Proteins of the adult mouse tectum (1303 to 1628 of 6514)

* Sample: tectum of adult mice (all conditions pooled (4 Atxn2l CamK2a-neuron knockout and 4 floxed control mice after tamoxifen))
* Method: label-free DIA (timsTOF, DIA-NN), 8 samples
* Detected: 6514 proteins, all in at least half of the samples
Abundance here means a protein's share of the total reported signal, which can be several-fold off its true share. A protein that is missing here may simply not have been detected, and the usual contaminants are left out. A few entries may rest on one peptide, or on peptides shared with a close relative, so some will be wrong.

* PTPRN2 — 130 ppm
* MMUT — 130 ppm
* GRHPR — 130 ppm
* OGT — 130 ppm
* OPCML — 130 ppm
* EEA1 — 130 ppm
* PIN1 — 130 ppm
* CYRIA — 130 ppm
* ERLIN2 — 130 ppm
* YBX1 — 130 ppm
* CYFIP1 — 130 ppm
* TRIO — 130 ppm
* SEC23A — 130 ppm
* SRI — 130 ppm
* ATXN2 — 130 ppm
* FARSB — 130 ppm
* DIP2B — 130 ppm
* GDA — 130 ppm
* MYH11 — 130 ppm
* SEC13 — 130 ppm
* GABBR2 — 130 ppm
* ARFIP2 — 130 ppm
* ALAD — 130 ppm
* HIBCH — 130 ppm
* TSPAN14 — 130 ppm
* RANBP3 — 130 ppm
* SLC6A4 — 130 ppm
* COX17 — 130 ppm
* RAB3D — 130 ppm
* MTX2 — 130 ppm
* THRAP3 — 130 ppm
* PDCD6 — 120 ppm
* API5 — 120 ppm
* ARMC1 — 120 ppm
* UBE2Z — 120 ppm
* SEC22B — 120 ppm
* OSCP1 — 120 ppm
* NFS1 — 120 ppm
* PMM2 — 120 ppm
* RPLP0 — 120 ppm
* TBCB — 120 ppm
* CACNB4 — 120 ppm
* GNG13 — 120 ppm
* PPP2R2A — 120 ppm
* HOMER1 — 120 ppm
* PCDH1 — 120 ppm
* DAZAP1 — 120 ppm
* EIF2S2 — 120 ppm
* UFM1 — 120 ppm
* COPB2 — 120 ppm
* STUB1 — 120 ppm
* RUVBL1 — 120 ppm
* NDUFA12 — 120 ppm
* ARPC1A — 120 ppm
* KCNAB3 — 120 ppm, found in 6 of 8
* SULT4A1 — 120 ppm
* AP1G1 — 120 ppm
* MRPS34 — 120 ppm
* BCAP31 — 120 ppm
* PPA2 — 120 ppm
* MAGI1 — 120 ppm
* MARCKSL1 — 120 ppm, found in 7 of 8
* CISD2 — 120 ppm
* FXYD1 — 120 ppm
* SERPINB1 — 120 ppm
* SLC9A1 — 120 ppm
* PDE2A — 120 ppm
* GAPVD1 — 120 ppm
* AAMP — 120 ppm
* ATL3 — 120 ppm
* HDLBP — 120 ppm
* SLC4A10 — 120 ppm
* PADI2 — 120 ppm
* STK24 — 120 ppm
* ROMO1 — 120 ppm
* CPSF7 — 120 ppm
* PRPS1 — 120 ppm
* NUMBL — 120 ppm
* LETMD1 — 120 ppm
* GNA11 — 120 ppm
* SGTB — 120 ppm
* NBEA — 120 ppm
* EML1 — 120 ppm
* SHOC2 — 120 ppm
* CMPK2 — 120 ppm
* UFC1 — 120 ppm
* FARP1 — 120 ppm
* MARK1 — 120 ppm
* PPP3CB — 120 ppm
* SCN1A — 120 ppm
* EIF3G — 120 ppm
* CORO6 — 120 ppm
* RGS6 — 120 ppm
* IARS1 — 120 ppm
* NUDC — 120 ppm
* MARK2 — 120 ppm
* SAR1B — 120 ppm
* AP1S2 — 120 ppm
* ELFN2 — 120 ppm
* MCU — 120 ppm
* SHROOM2 — 120 ppm
* PREP — 120 ppm
* MIX23 — 120 ppm
* PPP2R5C — 120 ppm
* UBE2Q1 — 120 ppm
* SPTBN4 — 110 ppm
* MACROD2 — 110 ppm
* GNG7 — 110 ppm
* COX5A — 110 ppm
* PPP2CB — 110 ppm, found in 5 of 8
* CNTFR — 110 ppm
* GRPEL1 — 110 ppm
* TXNDC12 — 110 ppm
* CCAR2 — 110 ppm
* BOLA3 — 110 ppm
* RPS26 — 110 ppm
* CDC42SE2 — 110 ppm
* XPNPEP1 — 110 ppm
* CAMK4 — 110 ppm
* ARHGAP35 — 110 ppm
* TMX2 — 110 ppm
* TXN — 110 ppm
* UBE2R2 — 110 ppm
* KHDRBS3 — 110 ppm
* FERMT2 — 110 ppm
* ACSBG1 — 110 ppm
* DCPS — 110 ppm
* GCAT — 110 ppm
* PAK3 — 110 ppm
* DNAJB11 — 110 ppm
* EIF3B — 110 ppm
* BCAN — 110 ppm
* PGM2L1 — 110 ppm
* RBM39 — 110 ppm
* FGF1 — 110 ppm
* NDUFAF2 — 110 ppm
* ATP2B4 — 110 ppm
* NECAB2 — 110 ppm
* MAP7D1 — 110 ppm
* GCLC — 110 ppm
* NRIP2 — 110 ppm
* OLFM1 — 110 ppm
* PITPNC1 — 110 ppm
* DPY30 — 110 ppm
* EHD1 — 110 ppm
* MYDGF — 110 ppm
* PTBP2 — 110 ppm
* ARHGEF7 — 110 ppm
* OGA — 110 ppm
* ATPAF1 — 110 ppm
* TIMP2 — 110 ppm
* TSFM — 110 ppm
* SLC27A1 — 110 ppm
* SYNRG — 110 ppm
* SETD7 — 110 ppm
* CSTF2 — 110 ppm
* PRKRA — 110 ppm
* BRAF — 110 ppm
* SUB1 — 110 ppm
* UPF1 — 110 ppm
* CUL5 — 110 ppm
* MPP1 — 110 ppm
* BTF3 — 110 ppm
* PNP — 110 ppm
* CTNNA1 — 110 ppm
* SRP68 — 110 ppm
* GRIN1 — 110 ppm
* VPS13C — 110 ppm
* STRN3 — 110 ppm
* ERH — 110 ppm
* RAPGEF4 — 110 ppm
* ASAP2 — 110 ppm
* SAE1 — 110 ppm
* PCBD1 — 110 ppm
* GCLM — 110 ppm
* SHANK3 — 110 ppm
* TSC22D3 — 110 ppm
* ROGDI — 110 ppm
* GABRG2 — 110 ppm
* AKT1 — 110 ppm
* TANC2 — 110 ppm
* CACNG8 — 110 ppm
* USP7 — 110 ppm
* METTL7A — 110 ppm
* MTMR2 — 110 ppm
* GNL1 — 110 ppm
* PDE10A — 100 ppm
* UBE3A — 100 ppm
* AMPD2 — 100 ppm
* VWA8 — 100 ppm
* LANCL1 — 100 ppm
* LRRC8A — 100 ppm
* MCCC1 — 100 ppm
* EIF4A2 — 100 ppm
* PSMD4 — 100 ppm
* CACNG2 — 100 ppm
* EIF3E — 100 ppm
* SYNCRIP — 100 ppm
* ALCAM — 100 ppm
* SRSF11 — 100 ppm
* EML2 — 100 ppm
* HNRNPA0 — 100 ppm
* ANP32E — 100 ppm
* GRM5 — 100 ppm
* SEC14L2 — 100 ppm
* CRKL — 100 ppm
* SNRPF — 100 ppm
* NAE1 — 100 ppm
* HCN2 — 100 ppm
* CLNS1A — 100 ppm
* SURF1 — 100 ppm
* ARL6IP1 — 100 ppm
* EPRS1 — 100 ppm
* TBC1D10B — 100 ppm
* STXBP5L — 100 ppm
* GRM1 — 100 ppm
* CHD4 — 100 ppm
* SAP18 — 100 ppm
* GLG1 — 100 ppm
* LPGAT1 — 100 ppm
* NUDT21 — 100 ppm
* PHACTR1 — 100 ppm
* PDK3 — 100 ppm
* SAR1A — 100 ppm
* ATCAY — 100 ppm
* RABGGTA — 100 ppm
* BUB3 — 100 ppm
* ACACA — 100 ppm
* TJP1 — 100 ppm
* ADCY8 — 100 ppm
* ASL — 100 ppm
* PFDN2 — 100 ppm
* MFN2 — 100 ppm
* STRN — 100 ppm
* GSTO1 — 100 ppm
* ETHE1 — 100 ppm
* MSI2 — 100 ppm
* MTCH1 — 100 ppm
* CAPN2 — 100 ppm
* SMC1A — 100 ppm
* TWF1 — 100 ppm
* SLC6A5 — 100 ppm
* ACTR3B — 100 ppm
* ARGLU1 — 100 ppm
* ACYP1 — 100 ppm
* RAB3GAP1 — 100 ppm
* C1QB — 99 ppm
* ERP44 — 99 ppm
* ISOC2 — 99 ppm
* TM9SF3 — 99 ppm
* HDGFL3 — 99 ppm
* ERP29 — 99 ppm
* EIPR1 — 99 ppm
* ANKS1B — 99 ppm
* GMPR2 — 99 ppm
* CNPY2 — 99 ppm
* ZFR — 99 ppm
* KIF3B — 99 ppm
* RAC3 — 99 ppm
* GFRA2 — 98 ppm
* ETFDH — 98 ppm
* VPS50 — 98 ppm
* CUL4B — 98 ppm
* SCP2 — 98 ppm
* FUNDC2 — 98 ppm
* MICU1 — 98 ppm
* CCDC25 — 98 ppm
* HCN1 — 98 ppm
* RBM8A — 98 ppm
* PDE1A — 98 ppm
* GSTM2 — 97 ppm
* LUC7L — 97 ppm
* TRAP1 — 97 ppm
* PPP1R9A — 97 ppm
* VAC14 — 97 ppm
* OTUD6B — 97 ppm
* SLC3A2 — 97 ppm
* PAK2 — 97 ppm
* SCFD1 — 97 ppm
* USP15 — 97 ppm
* NGEF — 97 ppm
* NOS1 — 97 ppm
* CEP170 — 96 ppm
* TM9SF2 — 96 ppm
* SNW1 — 96 ppm
* LTA4H — 96 ppm
* FAF1 — 96 ppm
* SH3GLB1 — 96 ppm
* CKM — 95 ppm
* WNK2 — 95 ppm
* EMC1 — 95 ppm
* VAMP7 — 95 ppm
* COMMD10 — 95 ppm
* DRG2 — 95 ppm
* COQ7 — 95 ppm
* STXBP6 — 95 ppm
* PRKCD — 95 ppm
* XPO1 — 95 ppm
* SH3BGRL2 — 95 ppm
* CELF2 — 95 ppm
* SSB — 94 ppm
* CYLD — 94 ppm
* CDC37 — 94 ppm
* LSM12 — 94 ppm
* CLSTN1 — 94 ppm
* ELOB — 94 ppm
* CAVIN1 — 94 ppm
* SLC8A3 — 94 ppm
* PHF24 — 94 ppm
* LGI2 — 94 ppm
* PSMD14 — 94 ppm
* GRIN2B — 94 ppm
* AS3MT — 94 ppm, found in 7 of 8
* ESYT1 — 94 ppm
* PRKAR1B — 93 ppm
* ARF4 — 93 ppm, found in 7 of 8
* EIF4G2 — 93 ppm
* GAS7 — 93 ppm
* VPS26C — 93 ppm
* HK2 — 93 ppm
* PDIA6 — 93 ppm
* MTFR1L — 93 ppm
* MCCC2 — 93 ppm
* CDC42BPA — 93 ppm
* MINK1 — 93 ppm
* SGSM1 — 93 ppm